Ubiquitin carboxyl-terminal hydrolase (CELE_F07A11.4) in Caenorhabditis elegans

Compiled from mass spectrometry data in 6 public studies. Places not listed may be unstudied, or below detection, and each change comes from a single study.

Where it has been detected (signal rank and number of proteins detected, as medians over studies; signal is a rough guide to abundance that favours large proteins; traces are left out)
young adult  rank 2600 of 5200 (2 studies, 1900 to 3200)
whole body  rank 2900 of 5100 (2 studies, 2700 to 3000)
whole animal  rank 3900 of 6000 (1 study)

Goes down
day 6 vs day 0, wild type — insoluble protein aggregates from Caenorhabditis elegans — quantified only in wt D0 (n=3)